Title: DOT1B affinity purification from procyclic Trypanosoma brucei compared with a tag-only control

DOT1B is the trypanosome histone methyltransferase that trimethylates histone H3 on lysine 76. It helps keep inactive variant surface glycoprotein (VSG) expression sites silent and affects how often parasites switch their coat. Procyclic (insect-stage) cells carrying PTP-tagged DOT1B were lysed and the tag was captured on IgG beads. Cells expressing the PTP tag alone served as the control.

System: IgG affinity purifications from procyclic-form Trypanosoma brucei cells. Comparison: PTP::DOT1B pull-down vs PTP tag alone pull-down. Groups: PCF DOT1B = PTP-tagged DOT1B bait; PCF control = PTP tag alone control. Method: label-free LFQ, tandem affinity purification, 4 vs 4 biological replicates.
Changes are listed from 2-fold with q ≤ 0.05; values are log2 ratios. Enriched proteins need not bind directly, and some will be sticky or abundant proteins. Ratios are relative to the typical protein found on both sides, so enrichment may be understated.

Of 72 proteins tested, 8 were enriched.

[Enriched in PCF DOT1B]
* heat shock protein (Tb427.10.10980)	+2.4, q=0.02

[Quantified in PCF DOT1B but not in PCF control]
* ribonuclease H, putative (Tb427.10.5070)	4/4 replicates
* Histone-lysine N-methyltransferase, H3 lysine-76 specific (Tb427.01.570)	4/4 replicates
* nucleoside diphosphate kinase (Tb427tmp.01.7800)	4/4 replicates
* hypothetical protein, conserved (Tb427.01.4220)	4/4 replicates
* ATP-dependent DEAD box helicase, putative (Tb427tmp.160.3270)	4/4 replicates
* glutamate dehydrogenase (Tb427tmp.160.4310)	4/4 replicates
* delta-1-pyrroline-5-carboxylate dehydrogenase, putative (Tb427.10.3210)	4/4 replicates

Apart from DOT1B itself, the clearest partners are two RNase H2 subunits: ribonuclease H (RH2A) and the conserved hypothetical protein Tb427.01.4220 (RH2B). Neither was detected in the tag-only purifications. The heat shock protein and metabolic enzymes such as glutamate dehydrogenase are abundant proteins that often stick in pull-downs and may not be specific partners.